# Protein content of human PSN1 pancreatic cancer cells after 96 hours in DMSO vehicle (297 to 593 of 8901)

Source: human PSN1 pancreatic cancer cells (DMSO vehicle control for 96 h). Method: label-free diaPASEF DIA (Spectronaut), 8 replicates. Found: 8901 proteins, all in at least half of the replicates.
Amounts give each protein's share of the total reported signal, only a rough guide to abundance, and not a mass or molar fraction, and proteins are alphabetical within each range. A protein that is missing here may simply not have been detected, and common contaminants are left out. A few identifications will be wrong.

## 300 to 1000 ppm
{"gene_name": "ABCE1", "accession": "P61221"}
{"gene_name": "ACADM", "accession": "P11310"}
{"gene_name": "ACADVL", "accession": "P49748"}
{"gene_name": "ACTR3", "accession": "P61158"}
{"gene_name": "AHSA1", "accession": "O95433"}
{"gene_name": "AIFM1", "accession": "O95831"}
{"gene_name": "AKR1B1", "accession": "P15121"}
{"gene_name": "ALDH18A1", "accession": "P54886"}
{"gene_name": "ALDH7A1", "accession": "P49419"}
{"gene_name": "ANP32B", "accession": "Q92688"}
{"gene_name": "ANXA10", "accession": "Q9UJ72"}
{"gene_name": "ANXA11", "accession": "P50995"}
{"gene_name": "ANXA4", "accession": "P09525"}
{"gene_name": "ANXA7", "accession": "P20073"}
{"gene_name": "API5", "accession": "Q9BZZ5"}
{"gene_name": "APRT", "accession": "P07741"}
{"gene_name": "ARCN1", "accession": "P48444"}
{"gene_name": "ARF4", "accession": "P18085"}
{"gene_name": "ARHGDIA", "accession": "P52565"}
{"gene_name": "ARPC4", "accession": "P59998"}
{"gene_name": "ATP5F1C", "accession": "P36542"}
{"gene_name": "ATP5F1D", "accession": "P30049"}
{"gene_name": "ATP5MK", "accession": "Q96IX5"}
{"gene_name": "ATP5PB", "accession": "P24539"}
{"gene_name": "ATP5PO", "accession": "P48047"}
{"gene_name": "BCAP31", "accession": "P51572"}
{"gene_name": "BRIX1", "accession": "Q8TDN6"}
{"gene_name": "BUB3", "accession": "O43684"}
{"gene_name": "CACYBP", "accession": "Q9HB71"}
{"gene_name": "CALB2", "accession": "P22676"}
{"gene_name": "CAPZA1", "accession": "P52907"}
{"gene_name": "CARS1", "accession": "P49589"}
{"gene_name": "CBR1", "accession": "P16152"}
{"gene_name": "CD44", "accession": "P16070"}
{"gene_name": "CDC37", "accession": "Q16543"}
{"gene_name": "CDC42", "accession": "P60953"}
{"gene_name": "CNBP", "accession": "P62633"}
{"gene_name": "CNPY2", "accession": "Q9Y2B0"}
{"gene_name": "COPA", "accession": "P53621"}
{"gene_name": "COPB1", "accession": "P53618"}
{"gene_name": "COPG1", "accession": "Q9Y678"}
{"gene_name": "CORO1C", "accession": "Q9ULV4"}
{"gene_name": "CSE1L", "accession": "P55060"}
{"gene_name": "CTNND1", "accession": "O60716"}
{"gene_name": "CTTN", "accession": "Q14247"}
{"gene_name": "CYB5B", "accession": "O43169"}
{"gene_name": "DAD1", "accession": "P61803"}
{"gene_name": "DARS1", "accession": "P14868"}
{"gene_name": "DAZAP1", "accession": "K7EK33"}
{"gene_name": "DDB1", "accession": "Q16531"}
{"gene_name": "DDX1", "accession": "Q92499"}
{"gene_name": "DDX18", "accession": "Q9NVP1"}
{"gene_name": "DDX27", "accession": "Q96GQ7"}
{"gene_name": "DDX47", "accession": "Q9H0S4"}
{"gene_name": "DHX15", "accession": "O43143"}
{"gene_name": "DKC1", "accession": "O60832"}
{"gene_name": "DLAT", "accession": "P10515"}
{"gene_name": "DLST", "accession": "P36957"}
{"gene_name": "DNM1L", "accession": "O00429"}
{"gene_name": "DPYSL3", "accession": "Q14195"}
{"gene_name": "DSTN", "accession": "P60981"}
{"gene_name": "ECH1", "accession": "Q13011"}
{"gene_name": "ECHS1", "accession": "P30084"}
{"gene_name": "ECPAS", "accession": "Q5VYK3"}
{"gene_name": "EEF1B2", "accession": "P24534"}
{"gene_name": "EEF1E1", "accession": "O43324"}
{"gene_name": "EFHD2", "accession": "Q96C19"}
{"gene_name": "EFTUD2", "accession": "Q15029"}
{"gene_name": "EIF2S1", "accession": "P05198"}
{"gene_name": "EIF3A", "accession": "Q14152"}
{"gene_name": "EIF3B", "accession": "P55884"}
{"gene_name": "EIF3J", "accession": "O75822"}
{"gene_name": "EIF3L", "accession": "Q9Y262"}
{"gene_name": "EIF4B", "accession": "P23588"}
{"gene_name": "EIF5A", "accession": "P63241"}
{"gene_name": "EIF6", "accession": "P56537"}
{"gene_name": "ELAVL1", "accession": "Q15717"}
{"gene_name": "EMG1", "accession": "Q92979"}
{"gene_name": "EML4", "accession": "Q9HC35"}
{"gene_name": "ERO1A", "accession": "Q96HE7"}
{"gene_name": "ETF1", "accession": "P62495"}
{"gene_name": "ETFA", "accession": "P13804"}
{"gene_name": "ETFB", "accession": "P38117"}
{"gene_name": "FABP5", "accession": "Q01469"}
{"gene_name": "FARSB", "accession": "Q9NSD9"}
{"gene_name": "FH", "accession": "P07954"}
{"gene_name": "FLNC", "accession": "Q14315"}
{"gene_name": "FUBP1", "accession": "Q96AE4"}
{"gene_name": "GCN1", "accession": "Q92616"}
{"gene_name": "GLRX3", "accession": "O76003"}
{"gene_name": "GOT1", "accession": "P17174"}
{"gene_name": "GRPEL1", "accession": "Q9HAV7"}
{"gene_name": "GSTP1", "accession": "P09211"}
{"gene_name": "H2AZ1/H2AZ2", "accession": "P0C0S5"}
{"gene_name": "H3-7", "accession": "Q5TEC6"}
{"gene_name": "HADHB", "accession": "P55084"}
{"gene_name": "HARS1", "accession": "P12081"}
{"gene_name": "HDGF", "accession": "P51858"}
{"gene_name": "HEATR1", "accession": "Q9H583"}
{"gene_name": "HMGA1", "accession": "P17096"}
{"gene_name": "HNRNPA0", "accession": "Q13151"}
{"gene_name": "HNRNPF", "accession": "P52597"}
{"gene_name": "HNRNPUL2", "accession": "Q1KMD3"}
{"gene_name": "HPCAL1", "accession": "P37235"}
{"gene_name": "HPDL", "accession": "Q96IR7"}
{"gene_name": "HSD17B12", "accession": "Q53GQ0"}
{"gene_name": "HSD17B4", "accession": "P51659"}
{"gene_name": "HSPH1", "accession": "Q92598"}
{"gene_name": "HYOU1", "accession": "Q9Y4L1"}
{"gene_name": "IDE", "accession": "A0A3B3ISG5"}
{"gene_name": "IDH1", "accession": "O75874"}
{"gene_name": "IGF2BP3", "accession": "O00425"}
{"gene_name": "IMMT", "accession": "Q16891"}
{"gene_name": "IPO5", "accession": "O00410"}
{"gene_name": "IPO7", "accession": "O95373"}
{"gene_name": "IQGAP1", "accession": "P46940"}
{"gene_name": "ITGB1", "accession": "P05556"}
{"gene_name": "ITPA", "accession": "Q9BY32"}
{"gene_name": "KARS1", "accession": "Q15046"}
{"gene_name": "KHSRP", "accession": "Q92945"}
{"gene_name": "KPNA6", "accession": "O60684"}
{"gene_name": "KRAS", "accession": "P01116"}
{"gene_name": "LASP1", "accession": "Q14847"}
{"gene_name": "LBR", "accession": "Q14739"}
{"gene_name": "LGALS1", "accession": "P09382"}
{"gene_name": "LMNB1", "accession": "P20700"}
{"gene_name": "LMNB2", "accession": "Q03252"}
{"gene_name": "LONP1", "accession": "K7EKE6"}
{"gene_name": "LTA4H", "accession": "P09960"}
{"gene_name": "MAP4", "accession": "A0A804HKE7"}
{"gene_name": "MAT2A", "accession": "P31153"}
{"gene_name": "MGST2", "accession": "Q99735"}
{"gene_name": "MOGS", "accession": "Q13724"}
{"gene_name": "MSN", "accession": "A0A8V8TKR9"}
{"gene_name": "MTDH", "accession": "Q86UE4"}
{"gene_name": "MUC5AC", "accession": "P98088"}
{"gene_name": "MYL6", "accession": "P60660"}
{"gene_name": "NACA", "accession": "E9PAV3"}
{"gene_name": "NANS", "accession": "Q9NR45"}
{"gene_name": "NAP1L1", "accession": "P55209"}
{"gene_name": "NAP1L4", "accession": "Q99733"}
{"gene_name": "NAT10", "accession": "Q9H0A0"}
{"gene_name": "NDUFS3", "accession": "O75489"}
{"gene_name": "NIBAN2", "accession": "Q96TA1"}
{"gene_name": "NIT2", "accession": "Q9NQR4"}
{"gene_name": "NONO", "accession": "Q15233"}
{"gene_name": "NOP56", "accession": "O00567"}
{"gene_name": "NOP58", "accession": "Q9Y2X3"}
{"gene_name": "NPEPPS", "accession": "P55786"}
{"gene_name": "NSFL1C", "accession": "Q9UNZ2"}
{"gene_name": "NSUN2", "accession": "Q08J23"}
{"gene_name": "NUDC", "accession": "Q9Y266"}
{"gene_name": "NUP210", "accession": "Q8TEM1"}
{"gene_name": "OAT", "accession": "P04181"}
{"gene_name": "OLA1", "accession": "Q9NTK5"}
{"gene_name": "OSTC", "accession": "Q9NRP0"}
{"gene_name": "PAICS", "accession": "P22234"}
{"gene_name": "PARK7", "accession": "Q99497"}
{"gene_name": "PCNA", "accession": "P12004"}
{"gene_name": "PDCD11", "accession": "Q14690"}
{"gene_name": "PDCD6IP", "accession": "Q8WUM4"}
{"gene_name": "PDHA1", "accession": "P08559"}
{"gene_name": "PDHB", "accession": "P11177"}
{"gene_name": "PEBP1", "accession": "P30086"}
{"gene_name": "PGD", "accession": "P52209"}
{"gene_name": "PGM1", "accession": "P36871"}
{"gene_name": "POLA1", "accession": "P09884"}
{"gene_name": "PPA1", "accession": "Q15181"}
{"gene_name": "PPP1CA", "accession": "P62136"}
{"gene_name": "PPP2CA", "accession": "P67775"}
{"gene_name": "PPP2R1A", "accession": "P30153"}
{"gene_name": "PRDX5", "accession": "P30044"}
{"gene_name": "PRDX6", "accession": "P30041"}
{"gene_name": "PRPF19", "accession": "Q9UMS4"}
{"gene_name": "PRPF8", "accession": "Q6P2Q9"}
{"gene_name": "PSAT1", "accession": "Q9Y617"}
{"gene_name": "PSMA1", "accession": "P25786"}
{"gene_name": "PSMA2", "accession": "P25787"}
{"gene_name": "PSMA3", "accession": "P25788"}
{"gene_name": "PSMA4", "accession": "P25789"}
{"gene_name": "PSMA5", "accession": "P28066"}
{"gene_name": "PSMA6", "accession": "P60900"}
{"gene_name": "PSMA7", "accession": "O14818"}
{"gene_name": "PSMB2", "accession": "P49721"}
{"gene_name": "PSMB5", "accession": "P28074"}
{"gene_name": "PSMC1", "accession": "P62191"}
{"gene_name": "PSMC3", "accession": "R4GNH3"}
{"gene_name": "PSMD11", "accession": "O00231"}
{"gene_name": "PSMD2", "accession": "Q13200"}
{"gene_name": "PSMF1", "accession": "Q92530"}
{"gene_name": "PTGES3", "accession": "Q15185"}
{"gene_name": "PTGIS", "accession": "Q16647"}
{"gene_name": "PTPN1", "accession": "P18031"}
{"gene_name": "PUF60", "accession": "Q9UHX1"}
{"gene_name": "PYGL", "accession": "P06737"}
{"gene_name": "QARS1", "accession": "P47897"}
{"gene_name": "RAB10", "accession": "P61026"}
{"gene_name": "RAB11B", "accession": "Q15907"}
{"gene_name": "RAB14", "accession": "P61106"}
{"gene_name": "RAB1A", "accession": "P62820"}
{"gene_name": "RAB2A", "accession": "P61019"}
{"gene_name": "RAB5C", "accession": "P51148"}
{"gene_name": "RAC1", "accession": "P63000"}
{"gene_name": "RAP1B", "accession": "P61224"}
{"gene_name": "RBM14", "accession": "Q96PK6"}
{"gene_name": "RCC2", "accession": "Q9P258"}
{"gene_name": "REPS1", "accession": "Q96D71"}
{"gene_name": "RNH1", "accession": "P13489"}
{"gene_name": "RNPEP", "accession": "Q9H4A4"}
{"gene_name": "RPL10", "accession": "P27635"}
{"gene_name": "RPL10A", "accession": "P62906"}
{"gene_name": "RPL14", "accession": "P50914"}
{"gene_name": "RPL23", "accession": "P62829"}
{"gene_name": "RPL27", "accession": "P61353"}
{"gene_name": "RPL29", "accession": "P47914"}
{"gene_name": "RPL32", "accession": "P62910"}
{"gene_name": "RPL34", "accession": "P49207"}
{"gene_name": "RPL35A", "accession": "P18077"}
{"gene_name": "RPL36A", "accession": "P83881"}
{"gene_name": "RPL37A", "accession": "P61513"}
{"gene_name": "RPL38", "accession": "P63173"}
{"gene_name": "RPL9", "accession": "P32969"}
{"gene_name": "RPLP2", "accession": "P05387"}
{"gene_name": "RPN2", "accession": "P04844"}
{"gene_name": "RPS10", "accession": "P46783"}
{"gene_name": "RPS10-NUDT3", "accession": "A0A1W2PQS6"}
{"gene_name": "RPS12", "accession": "P25398"}
{"gene_name": "RPS15A", "accession": "P62244"}
{"gene_name": "RPS17", "accession": "P08708"}
{"gene_name": "RPS19", "accession": "P39019"}
{"gene_name": "RPS20", "accession": "P60866"}
{"gene_name": "RPS23", "accession": "P62266"}
{"gene_name": "RPS25", "accession": "P62851"}
{"gene_name": "RPS26", "accession": "P62854"}
{"gene_name": "RPS27", "accession": "P42677"}
{"gene_name": "RPS27L", "accession": "Q71UM5"}
{"gene_name": "RPS6", "accession": "A2A3R5"}
{"gene_name": "RRBP1", "accession": "Q9P2E9"}
{"gene_name": "RRP12", "accession": "Q5JTH9"}
{"gene_name": "S100A10", "accession": "P60903"}
{"gene_name": "S100P", "accession": "P25815"}
{"gene_name": "SARS1", "accession": "P49591"}
{"gene_name": "SDHA", "accession": "P31040"}
{"gene_name": "SEC23A", "accession": "Q15436"}
{"gene_name": "SEC24C", "accession": "P53992"}
{"gene_name": "SEC61B", "accession": "P60468"}
{"gene_name": "SELENOF", "accession": "O60613"}
{"gene_name": "SEPTIN2", "accession": "Q15019"}
{"gene_name": "SEPTIN9", "accession": "Q9UHD8"}
{"gene_name": "SERBP1", "accession": "Q8NC51"}
{"gene_name": "SERPINH1", "accession": "P50454"}
{"gene_name": "SET", "accession": "Q01105"}
{"gene_name": "SF3B1", "accession": "O75533"}
{"gene_name": "SF3B2", "accession": "Q13435"}
{"gene_name": "SF3B3", "accession": "Q15393"}
{"gene_name": "SFXN1", "accession": "Q9H9B4"}
{"gene_name": "SFXN3", "accession": "Q9BWM7"}
{"gene_name": "SLC16A3", "accession": "O15427"}
{"gene_name": "SLC25A24", "accession": "Q6NUK1"}
{"gene_name": "SLC7A5", "accession": "Q01650"}
{"gene_name": "SNRNP200", "accession": "O75643"}
{"gene_name": "SNRPA1", "accession": "P09661"}
{"gene_name": "SNRPB", "accession": "P14678"}
{"gene_name": "SNRPD1", "accession": "P62314"}
{"gene_name": "SNRPD2", "accession": "P62316"}
{"gene_name": "SNRPGP15/SNRPG", "accession": "A8MWD9"}
{"gene_name": "SNU13", "accession": "P55769"}
{"gene_name": "SRSF7", "accession": "Q16629"}
{"gene_name": "SRSF9", "accession": "Q13242"}
{"gene_name": "SSRP1", "accession": "Q08945"}
{"gene_name": "ST13", "accession": "P50502"}
{"gene_name": "SUB1", "accession": "P53999"}
{"gene_name": "SUMO2", "accession": "P61956"}
{"gene_name": "TCOF1", "accession": "Q13428"}
{"gene_name": "TIMM44", "accession": "O43615"}
{"gene_name": "TLN1", "accession": "Q9Y490"}
{"gene_name": "TMEM109", "accession": "Q9BVC6"}
{"gene_name": "TMEM33", "accession": "P57088"}
{"gene_name": "TMPO", "accession": "P42167"}
{"gene_name": "TMSB10", "accession": "P63313"}
{"gene_name": "TMX1", "accession": "Q9H3N1"}
{"gene_name": "TPM4", "accession": "P67936"}
{"gene_name": "TRA2B", "accession": "P62995"}
{"gene_name": "TRIM25", "accession": "Q14258"}
{"gene_name": "TTLL12", "accession": "Q14166"}
{"gene_name": "U2AF1", "accession": "Q01081"}
{"gene_name": "U2AF2", "accession": "P26368"}
{"gene_name": "UQCRC1", "accession": "P31930"}
{"gene_name": "UQCRC2", "accession": "P22695"}
{"gene_name": "VARS1", "accession": "P26640"}
{"gene_name": "VAT1", "accession": "Q99536"}
{"gene_name": "VDAC3", "accession": "Q9Y277"}
{"gene_name": "XPNPEP1", "accession": "Q9NQW7"}
{"gene_name": "XRN2", "accession": "Q9H0D6"}
{"gene_name": "YBX1", "accession": "P67809"}
{"gene_name": "YWHAG", "accession": "P61981"}
{"gene_name": "YWHAH", "accession": "Q04917"}